## Felis catus SEC23A, Protein transport protein SEC23

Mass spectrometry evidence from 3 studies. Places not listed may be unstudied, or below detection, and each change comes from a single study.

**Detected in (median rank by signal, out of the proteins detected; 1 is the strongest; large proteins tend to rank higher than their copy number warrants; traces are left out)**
connective tissue; #770 of 1800 (1 study)
renal medulla; #1600 of 2400 (1 study)
renal cortex; #1700 of 2600 (1 study)
oocytes; #1900 of 3200 (1 study)